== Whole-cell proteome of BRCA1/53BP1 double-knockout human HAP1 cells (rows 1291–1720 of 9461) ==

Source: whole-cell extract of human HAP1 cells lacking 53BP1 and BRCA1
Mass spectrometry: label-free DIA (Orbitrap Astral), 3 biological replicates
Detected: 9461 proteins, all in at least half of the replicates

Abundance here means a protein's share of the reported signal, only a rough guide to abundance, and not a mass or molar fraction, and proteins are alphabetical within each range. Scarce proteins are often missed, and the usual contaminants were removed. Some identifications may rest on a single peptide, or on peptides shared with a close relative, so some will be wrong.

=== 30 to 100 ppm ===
Alpha- and gamma-adaptin-binding protein p34 (AAGAB)
Acetyl-CoA carboxylase 1 (ACACA)
Medium-chain specific acyl-CoA dehydrogenase, mitochondrial (ACADM)
Very long-chain specific acyl-CoA dehydrogenase, mitochondrial (ACADVL)
Acyl-coenzyme A thioesterase 13 (ACOT13)
Actin, gamma-enteric smooth muscle (ACTG2/ACTC1)
Actin-like protein 6A (ACTL6A)
Actin-related protein 10 (ACTR10)
Double-stranded RNA-specific adenosine deaminase (ADAR)
Adenylosuccinate synthetase isozyme 2 (ADSS2)
Afadin (AFDN)
Acylglycerol kinase, mitochondrial (AGK)
Glycogen debranching enzyme (AGL)
S-adenosylhomocysteine hydrolase-like protein 1 (AHCYL1/AHCYL2)
A-kinase anchor protein 13 (AKAP13)
Aldo-keto reductase family 1 member A1 (AKR1A1)
Aflatoxin B1 aldehyde reductase member 2 (AKR7A2)
Aldehyde dehydrogenase family 3 member A2 (ALDH3A2)
Chitobiosyldiphosphodolichol beta-mannosyltransferase (ALG1)
Anaphase-promoting complex subunit 1 (ANAPC1)
tRNA endonuclease ANKZF1 (ANKZF1)
Annexin A4 (ANXA4)
Annexin A7 (ANXA7)
AP-2 complex subunit alpha-2 (AP2A2)
AP-2 complex subunit mu (AP2M1)
AP-3 complex subunit beta-1 (AP3B1)
AP-3 complex subunit mu-1 (AP3M1)
RNA helicase aquarius (AQR)
ADP-ribosylation factor 6 (ARF6)
ADP-ribosylation factor-like protein 1 (ARL1)
ADP-ribosylation factor-like protein 6-interacting protein 1 (ARL6IP1)
ADP-ribosylation factor-like protein 6-interacting protein 4 (ARL6IP4)
ADP-ribosylation factor-like protein 8A (ARL8A/ARL8B)
cAMP-regulated phosphoprotein 19 (ARPP19)
Activating signal cointegrator 1 complex subunit 3 (ASCC3)
Autophagy-related protein 2 homolog A (ATG2A)
Atlastin-3 (ATL3)
Sodium/potassium-transporting ATPase subunit beta-1 (ATP1B1)
ATP synthase F(1) complex subunit epsilon, mitochondrial (ATP5F1E/ATP5F1EP2)
ATP synthase F(0) complex subunit e, mitochondrial (ATP5ME)
ATP synthase F(0) complex subunit k, mitochondrial (ATP5MK)
V-type proton ATPase subunit B, brain isoform (ATP6V1B2)
BAG family molecular chaperone regulator 1 (BAG1)
Apoptosis regulator BAX (BAX)
Tyrosine-protein kinase BAZ1B (BAZ1B)
Dehydrogenase/reductase SDR family member 6 (BDH2)
Ribosome biogenesis protein BOP1 (BOP1)
Transcription factor BTF3 homolog 4 (BTF3L4)
Mitotic checkpoint serine/threonine-protein kinase BUB1 beta (BUB1B)
Protein BUD31 homolog (BUD31)
Bystin (BYSL)
Uncharacterized protein C11orf98 (C11orf98)
Carbonic anhydrase 2 (CA2)
Caldesmon (CALD1)
Calpain-1 catalytic subunit (CAPN1)
Histone-arginine methyltransferase CARM1 (CARM1)
Cysteine--tRNA ligase, cytoplasmic (CARS1)
Core-binding factor subunit beta (CBFB)
Carbonyl reductase [NADPH] 1 (CBR1)
Chromobox protein homolog 1 (CBX1)
Cell division cycle and apoptosis regulator protein 1 (CCAR1)
Coiled-coil domain-containing protein 18 (CCDC18)
Coiled-coil domain-containing protein 43 (CCDC43)
Coiled-coil domain-containing protein 86 (CCDC86)
CD276 antigen (CD276)
Leukocyte surface antigen CD47 (CD47)
Cyclin-dependent kinase 2 (CDK2/CDK3)
Cyclin-dependent kinase 4 (CDK4)
CUGBP Elav-like family member 1 (CELF1)
Centrosomal protein of 170 kDa (CEP170/CEP170B)
Ceramide synthase 2 (CERS2)
Cilia- and flagella-associated protein 20 (CFAP20)
Cofilin-2 (CFL2)
MICOS complex subunit MIC19 (CHCHD3)
Calcium homeostasis endoplasmic reticulum protein (CHERP)
Charged multivesicular body protein 5 (CHMP5)
Chromatin target of PRMT1 protein (CHTOP)
N-acylneuraminate cytidylyltransferase (CMAS)
Carboxymethylenebutenolidase homolog (CMBL)
UMP-CMP kinase (CMPK1)
2',3'-cyclic-nucleotide 3'-phosphodiesterase (CNP)
Protein canopy homolog 2 (CNPY2)
COP9 signalosome complex subunit 3 (COPS3)
COP9 signalosome complex subunit 8 (COPS8)
Ubiquinone biosynthesis O-methyltransferase, mitochondrial (COQ3)
Coactosin-like protein (COTL1)
Cytochrome c oxidase assembly protein COX19 (COX19)
Cytochrome c oxidase subunit 5A, mitochondrial (COX5A)
Cleavage and polyadenylation specificity factor subunit 3 (CPSF3)
Cleavage and polyadenylation specificity factor subunit 7 (CPSF7)
Adapter molecule crk (CRK)
Crk-like protein (CRKL)
Ketimine reductase mu-crystallin (CRYM)
Quinone oxidoreductase (CRYZ)
Cleavage stimulation factor subunit 2 (CSTF2)
Catenin alpha-1 (CTNNA1)
Beta-catenin-like protein 1 (CTNNBL1)
CTP synthase 2 (CTPS2)
RNA polymerase-associated protein CTR9 homolog (CTR9)
Src substrate cortactin (CTTN)
Cullin-1 (CUL1)
Coxsackievirus and adenovirus receptor (CXADR)
CXXC motif containing zinc binding protein (CZIB)
Aspartate--tRNA ligase, mitochondrial (DARS2)
Serine/threonine-protein kinase DCLK1 (DCLK1)
dCTP pyrophosphatase 1 (DCTPP1)
L-xylulose reductase (DCXR)
N(G),N(G)-dimethylarginine dimethylaminohydrolase 1 (DDAH1)
ATP-dependent RNA helicase DDX19A (DDX19A)
ATP-dependent RNA helicase DDX39A (DDX39A)
Probable ATP-dependent RNA helicase DDX46 (DDX46)
ATP-dependent RNA helicase DDX51 (DDX51)
ATP-dependent RNA helicase DDX54 (DDX54)
ATP-dependent RNA helicase DHX30 (DHX30)
ATP-dependent DNA/RNA helicase DHX36 (DHX36)
Exosome complex exonuclease RRP44 (DIS3)
Dynein axonemal assembly factor 5 (DNAAF5)
Dynein axonemal heavy chain 17 (DNAH17/DNAH9)
DnaJ homolog subfamily A member 3, mitochondrial (DNAJA3)
DnaJ homolog subfamily B member 1 (DNAJB1)
Dynamin-1-like protein (DNM1L)
Dynamin-2 (DNM2/DNM1)
5-hydroxymethyl-dUMP N-hydrolase (DNPH1)
Dipeptidyl peptidase 3 (DPP3)
Protein Dr1 (DR1)
Segment polarity protein dishevelled homolog DVL-1 (DVL1)
Cytoplasmic dynein 1 intermediate chain 2 (DYNC1I2)
Enoyl-CoA delta isomerase 2 (ECI2)
Proteasome adapter and scaffold protein ECM29 (ECPAS)
Enhancer of mRNA-decapping protein 3 (EDC3)
Early endosome antigen 1 (EEA1)
Eukaryotic translation elongation factor 1 epsilon-1 (EEF1E1)
EF-hand domain-containing protein D2 (EFHD2/EFHD1)
Ephrin-B1 (EFNB1)
EH domain-containing protein 1 (EHD1)
Interferon-induced, double-stranded RNA-activated protein kinase (EIF2AK2)
Eukaryotic initiation factor 4A-II (EIF4A2)
Zinc phosphodiesterase ELAC protein 2 (ELAC2)
Elongin-C (ELOC)
Elongator complex protein 3 (ELP3)
Enkurin domain-containing protein 1 (ENKD1)
Transcription and mRNA export factor ENY2 (ENY2)
Epoxide hydrolase 1 (EPHX1)
Erlin-2 (ERLIN2)
ERO1-like protein alpha (ERO1A)
Endoplasmic reticulum resident protein 44 (ERP44)
Exosome complex component 10 (EXOSC10)
Exosome complex component RRP4 (EXOSC2)
Exosome complex component MTR3 (EXOSC6)
Exosome complex component RRP42 (EXOSC7)
Exosome complex component RRP45 (EXOSC9)
Protein FAM98B (FAM98B)
Fidgetin-like protein 1 (FIGNL1/VPS4A/VPS4B)
Pre-mRNA 3'-end-processing factor FIP1 (FIP1L1)
Peptidyl-prolyl cis-trans isomerase FKBP2 (FKBP2)
Peptidyl-prolyl cis-trans isomerase FKBP8 (FKBP8)
Fragile X messenger ribonucleoprotein 1 (FMR1)
Ferritin heavy chain (FTH1)
pre-rRNA 2'-O-ribose RNA methyltransferase FTSJ3 (FTSJ3)
GTPase-activating protein and VPS9 domain-containing protein 1 (GAPVD1)
Glycine cleavage system H protein, mitochondrial (GCSH)
Elongation factor G, mitochondrial (GFM1)
Glutamine--fructose-6-phosphate aminotransferase [isomerizing] 1 (GFPT1)
Gamma-glutamylcyclotransferase (GGCT)
Golgi apparatus protein 1 (GLG1)
Guanine nucleotide-binding protein G(z) subunit alpha (GNAZ)
Glucosamine 6-phosphate N-acetyltransferase (GNPNAT1)
N-acetylglucosamine-6-sulfatase (GNS)
Golgi reassembly-stacking protein 2 (GORASP2)
Glutathione peroxidase 1 (GPX1)
Glutathione peroxidase 7 (GPX7)
G-rich sequence factor 1 (GRSF1)
Glutamate-rich WD repeat-containing protein 1 (GRWD1)
Glutathione S-transferase kappa 1 (GSTK1)
General transcription factor IIF subunit 2 (GTF2F2)
General transcription factor 3C polypeptide 1 (GTF3C1)
GTP-binding protein 1 (GTPBP1)
Host cell factor 1 (HCFC1)
Hepatoma-derived growth factor-related protein 3 (HDGFL3)
Beta-hexosaminidase subunit alpha (HEXA)
HLA class I histocompatibility antigen, B alpha chain (HLA-B)
Heterogeneous nuclear ribonucleoprotein C-like 3 (HNRNPCL3/HNRNPCL4)
Heterogeneous nuclear ribonucleoprotein H2 (HNRNPH2)
Estradiol 17-beta-dehydrogenase 11 (HSD17B11)
Heat shock 70 kDa protein 14 (HSPA14)
Hsp70-binding protein 1 (HSPBP1)
E3 ubiquitin-protein ligase HUWE1 (HUWE1)
Insulin-degrading enzyme (IDE)
Isopentenyl-diphosphate Delta-isomerase 1 (IDI1)
Insulin-like growth factor 2 mRNA-binding protein 3 (IGF2BP3)
Protein Red (IK)
Integrin-linked kinase-associated serine/threonine phosphatase 2C (ILKAP)
Importin-4 (IPO4)
IST1 homolog (IST1)
Lysine-specific histone demethylase 1A (KDM1A)
Kinesin-like protein KIF11 (KIF11)
Kinesin-like protein KIF1A (KIF1A)
Kinesin-like protein KIF2C (KIF2C)
Kinesin-like protein KIF7 (KIF7)
Kinesin light chain 1 (KLC1)
GTPase KRas (KRAS/NRAS/HRAS)
Keratin, type II cytoskeletal 8 (KRT8)
Galectin-1 (LGALS1)
Galectin-3-binding protein (LGALS3BP)
Galectin-related protein (LGALSL)
DNA ligase 1 (LIG1)
Lysophosphatidylcholine acyltransferase 1 (LPCAT1)
Alpha-2-macroglobulin receptor-associated protein (LRPAP1)
Protein LSM14 homolog A (LSM14A)
U6 snRNA-associated Sm-like protein LSm3 (LSM3)
Putative RNA-binding protein Luc7-like 1 (LUC7L)
Leucine zipper putative tumor suppressor 2 (LZTS2/GNB4/GNB2)
Dual specificity mitogen-activated protein kinase kinase 2 (MAP2K2/MAP2K1)
Mitogen-activated protein kinase 1 (MAPK1)
Microtubule-associated serine/threonine-protein kinase 4 (MAST4/RPS6KA1/RPS6KA3/…)
NADP-dependent malic enzyme (ME1)
Methionine aminopeptidase 1 (METAP1)
tRNA (guanine-N(7)-)-methyltransferase (METTL1)
Protein Mis18-alpha (MIS18A)
ER membrane protein complex subunit 5 (MMGT1)
Helicase MOV-10 (MOV10)
Mannose-6-phosphate isomerase (MPI)
Large ribosomal subunit protein mL45 (MRPL45)
Small ribosomal subunit protein uS17m (MRPS17)
Small ribosomal subunit protein mS22 (MRPS22)
Small ribosomal subunit protein mS27 (MRPS27)
Small ribosomal subunit protein mS31 (MRPS31)
Small ribosomal subunit protein uS9m (MRPS9)
DNA mismatch repair protein Msh2 (MSH2)
DNA mismatch repair protein Msh6 (MSH6)
Myotubularin-related protein 9 (MTMR9)
Exosome RNA helicase MTR4 (MTREX)
Myelin expression factor 2 (MYEF2)
Nicotinamide phosphoribosyltransferase (NAMPT)
Gamma-soluble NSF attachment protein (NAPG)
RNA cytidine acetyltransferase (NAT10)
NAD(P)H-hydrate epimerase (NAXE)
Condensin-2 complex subunit G2 (NCAPG2)
Condensin complex subunit 2 (NCAPH)
BOS complex subunit NCLN (NCLN)
NADH dehydrogenase [ubiquinone] 1 alpha subcomplex assembly factor 4 (NDUFAF4)
NADH dehydrogenase [ubiquinone] 1 beta subcomplex subunit 11, mitochondrial (NDUFB11)
NADH dehydrogenase [ubiquinone] iron-sulfur protein 5 (NDUFS5)
NADH dehydrogenase [ubiquinone] flavoprotein 1, mitochondrial (NDUFV1)
NFU1 iron-sulfur cluster scaffold homolog, mitochondrial (NFU1)
NIF3-like protein 1 (NIF3L1)
MKI67 FHA domain-interacting nucleolar phosphoprotein (NIFK)
Glycylpeptide N-tetradecanoyltransferase 1 (NMT1/NMT2)
Nucleolar complex protein 3 homolog (NOC3L)
Nucleolar protein 11 (NOL11)
Nucleolar protein 6 (NOL6)
Nitric oxide synthase-interacting protein (NOSIP)
NAD(P)H dehydrogenase [quinone] 1 (NQO1)
Nardilysin (NRDC)
NSFL1 cofactor p47 (NSFL1C)
Nuclear speckle splicing regulatory protein 1 (NSRP1)
5'-nucleotidase domain-containing protein 2 (NT5DC2)
Nucleobindin-1 (NUCB1)
Nuclear pore complex protein Nup214 (NUP214)
Nucleoporin p58/p45 (NUP58)
Nuclear pore glycoprotein p62 (NUP62)
Nuclear RNA export factor 1 (NXF1)
2-oxoglutarate dehydrogenase complex component E1 (OGDH)
UDP-N-acetylglucosamine--peptide N-acetylglucosaminyltransferase 110 kDa subunit (OGT)
Polyadenylate-binding protein-interacting protein 2 (PAIP2)
Beta-parvin (PARVB)
Programmed cell death protein 10 (PDCD10)
PDZ and LIM domain protein 5 (PDLIM5)
PDZ domain-containing protein 11 (PDZD11)
Retrotransposon-derived protein PEG10 (PEG10)
Prefoldin subunit 4 (PFDN4)
6-phosphogluconolactonase (PGLS)
Phosphoacetylglucosamine mutase (PGM3)
Membrane-associated progesterone receptor component 2 (PGRMC2)
PHD and RING finger domain-containing protein 1 (PHRF1)
Pirin (PIR)
Phosphatidylinositol transfer protein alpha isoform (PITPNA)
Serine/threonine-protein kinase PLK1 (PLK1)
Pleiotropic regulator 1 (PLRG1)
Phosphomevalonate kinase (PMVK)
Polyribonucleotide nucleotidyltransferase 1, mitochondrial (PNPT1)
DNA polymerase alpha catalytic subunit (POLA1)
DNA-directed RNA polymerases I and III subunit RPAC1 (POLR1C)
DNA-directed RNA polymerases I, II, and III subunit RPABC4 (POLR2K)
DNA-directed RNA polymerase III subunit RPC1 (POLR3A)
Nuclear envelope pore membrane protein POM 121 (POM121/POM121C)
Protein phosphatase methylesterase 1 (PPME1)
Serine/threonine-protein phosphatase 2A catalytic subunit alpha isoform (PPP2CA)
Serine/threonine-protein phosphatase 2A 65 kDa regulatory subunit A beta isoform (PPP2R1B)
Serine/threonine-protein phosphatase 2A 56 kDa regulatory subunit delta isoform (PPP2R5D/PPP2R5C)
Serine/threonine-protein phosphatase 6 catalytic subunit (PPP6C)
Serine/threonine-protein phosphatase 6 regulatory subunit 3 (PPP6R3)
Polyglutamine-binding protein 1 (PQBP1)
Lysosomal Pro-X carboxypeptidase (PRCP)
DNA primase large subunit (PRIM2)
Interferon-inducible double-stranded RNA-dependent protein kinase activator A (PRKRA)
U4/U6 small nuclear ribonucleoprotein Prp3 (PRPF3)
U4/U6 small nuclear ribonucleoprotein Prp4 (PRPF4)
Pre-mRNA-processing factor 6 (PRPF6)
Ribose-phosphate pyrophosphokinase 2 (PRPS2)
26S proteasome non-ATPase regulatory subunit 10 (PSMD10)
Proteasome assembly chaperone 3 (PSMG3)
Prostaglandin F2 receptor negative regulator (PTGFRN)
Serine/threonine-protein phosphatase 2A activator (PTPA)
Tyrosine-protein phosphatase non-receptor type 11 (PTPN11)
Pumilio homolog 3 (PUM3)
Periodic tryptophan protein 1 homolog (PWP1)
Periodic tryptophan protein 2 homolog (PWP2)
Dihydropteridine reductase (QDPR)
Glutamyl-tRNA(Gln) amidotransferase subunit A, mitochondrial (QRSL1)
Ras-related protein Rab-13 (RAB13/RAB8A/RAB8B/…)
Ras-related protein Rab-18 (RAB18)
Ras-related protein Rab-21 (RAB21)
Rab3 GTPase-activating protein catalytic subunit (RAB3GAP1)
Double-strand-break repair protein rad21 homolog (RAD21)
RAF proto-oncogene serine/threonine-protein kinase (RAF1)
Ras-related protein Ral-A (RALA/RALB)
Ras-related protein Rap-1b (RAP1B)
Rap1 GTPase-GDP dissociation stimulator 1 (RAP1GDS1)
Ribonucleoprotein PTB-binding 1 (RAVER1)
RNA-binding protein 5 (RBM5)
REST corepressor 1 (RCOR1/RCOR3)
Radixin (RDX)
ATP-dependent DNA helicase Q1 (RECQL)
Receptor expression-enhancing protein 5 (REEP5)
Ribonuclease H2 subunit A (RNASEH2A)
Aminopeptidase B (RNPEP)
Ribosomal protein uL30-like (RPL7L1)
Regulation of nuclear pre-mRNA domain-containing protein 1B (RPRD1B)
Ras-related protein R-Ras2 (RRAS2)
Ribosome-binding protein 1 (RRBP1)
RRP12-like protein (RRP12)
Ribosomal RNA processing protein 1 homolog B (RRP1B)
U3 small nucleolar RNA-interacting protein 2 (RRP9)
Protein S100-A13 (S100A13)
Phosphatidylinositol-3-phosphatase SAC1 (SACM1L)
Deoxynucleoside triphosphate triphosphohydrolase SAMHD1 (SAMHD1)
Sorting and assembly machinery component 50 homolog (SAMM50)
U4/U6.U5 tri-snRNP-associated protein 1 (SART1)
Spliceosome associated factor 3, U4/U6 recycling protein (SART3)
Ribosome maturation protein SBDS (SBDS)
SR-related and CTD-associated factor 4 (SCAF4)
Secretory carrier-associated membrane protein 3 (SCAMP3)
Stearoyl-CoA desaturase (SCD)
Protein scribble homolog (SCRIB)
Succinate dehydrogenase [ubiquinone] iron-sulfur subunit, mitochondrial (SDHB)
Protein transport protein Sec23A (SEC23A)
Protein transport protein Sec23B (SEC23B/SEC23A)
Protein transport protein Sec31A (SEC31A)
Selenide, water dikinase 1 (SEPHS1)
Small EDRK-rich factor 2 (SERF2)
Endophilin-A2 (SH3GL1)
SH3 and PX domain-containing protein 2B (SH3PXD2B)
Tricarboxylate transport protein, mitochondrial (SLC25A1)
Brain mitochondrial carrier protein 1 (SLC25A14)
Sodium-coupled neutral amino acid transporter 5 (SLC38A5)
Metal cation symporter ZIP14 (SLC39A14)
Kanadaptin (SLC4A1AP)
Large neutral amino acids transporter small subunit 1 (SLC7A5)
SWI/SNF-related matrix-associated actin-dependent regulator of chromatin subfamily B member 1 (SMARCB1)
SWI/SNF-related matrix-associated actin-dependent regulator of chromatin subfamily E member 1 (SMARCE1)
SNW domain-containing protein 1 (SNW1)
Sorting nexin-1 (SNX1)
Sorting nexin-6 (SNX6)
Protein SON (SON)
Sperm-associated antigen 7 (SPAG7)
Kinetochore protein Spc25 (SPC25)
Cytospin-A (SPECC1L)
SRSF protein kinase 1 (SRPK1)
Translocon-associated protein subunit alpha (SSR1)
Signal transducer and activator of transcription 3 (STAT3)
Double-stranded RNA-binding protein Staufen homolog 1 (STAU1)
Serine/threonine-protein kinase 24 (STK24/STK26)
Dolichyl-diphosphooligosaccharide--protein glycosyltransferase subunit STT3B (STT3B)
E3 ubiquitin-protein ligase CHIP (STUB1)
Syntaxin-8 (STX8)
Succinate--CoA ligase [ADP-forming] subunit beta, mitochondrial (SUCLA2)
Succinate--CoA ligase [GDP-forming] subunit beta, mitochondrial (SUCLG2)
Transcription elongation factor SPT5 (SUPT5H)
Supervillin (SVIL)
Synapse-associated protein 1 (SYAP1)
Translational activator of cytochrome c oxidase 1 (TACO1)
THO complex subunit 3 (THOC3)
Thimet oligopeptidase (THOP1)
Thymocyte nuclear protein 1 (THYN1)
Cytotoxic granule associated RNA binding protein TIA1 (TIA1/TIAL1)
Nucleolysin TIAR (TIAL1)
Fructose-2,6-bisphosphatase TIGAR (TIGAR)
TIP41-like protein (TIPRL)
Thymidine kinase, cytosolic (TK1)
Talin-2 (TLN2)
Transmembrane 9 superfamily member 2 (TM9SF2)
Translation machinery-associated protein 16 (TMA16)
Transportin-2 (TNPO2)
Mitochondrial import receptor subunit TOM20 homolog (TOMM20)
Tumor protein D52 (TPD52)
Transformer-2 protein homolog alpha (TRA2A)
Trafficking protein particle complex subunit 3 (TRAPPC3)
Thyroid receptor-interacting protein 11 (TRIP11)
Pachytene checkpoint protein 2 homolog (TRIP13)
tRNA methyltransferase 10 homolog C (TRMT10C)
tRNA (adenine(58)-N(1))-methyltransferase non-catalytic subunit TRM6 (TRMT6)
Thioredoxin domain-containing protein 9 (TXNDC9)
Ubiquitin-conjugating enzyme E2 E2 (UBE2E2/UBE2E3/UBE2E1)
Nucleolar transcription factor 1 (UBTF)
UBX domain-containing protein 1 (UBXN1)
Ubiquitin carboxyl-terminal hydrolase isozyme L3 (UCHL3)
Ubiquitin carboxyl-terminal hydrolase isozyme L5 (UCHL5)
Uridine-cytidine kinase 2 (UCK2)
UDP-glucose:glycoprotein glucosyltransferase 1 (UGGT1)
Regulator of nonsense transcripts 1 (UPF1)
Cytochrome b-c1 complex subunit 8 (UQCRQ)
Uroporphyrinogen decarboxylase (UROD)
Basic helix-loop-helix domain-containing protein USF3 (USF3)
Ubiquitin carboxyl-terminal hydrolase 39 (USP39)
U3 small nucleolar RNA-associated protein 14 homolog A (UTP14A)
Small subunit processome component 20 homolog (UTP20)
Vesicle-associated membrane protein 3 (VAMP3/VAMP2)
Vesicle-associated membrane protein-associated protein B/C (VAPB)
Synaptic vesicle membrane protein VAT-1 homolog (VAT1)
Vacuolar protein sorting-associated protein 4B (VPS4B)
WW domain-binding protein 11 (WBP11)
WD repeat-containing protein 18 (WDR18)
WD repeat-containing protein 43 (WDR43)
Xaa-Pro aminopeptidase 1 (XPNPEP1)
Exportin-5 (XPO5)
Exportin-T (XPOT)
5'-3' exoribonuclease 2 (XRN2)
YTH domain-containing family protein 2 (YTHDF2)
Zyxin (ZYX)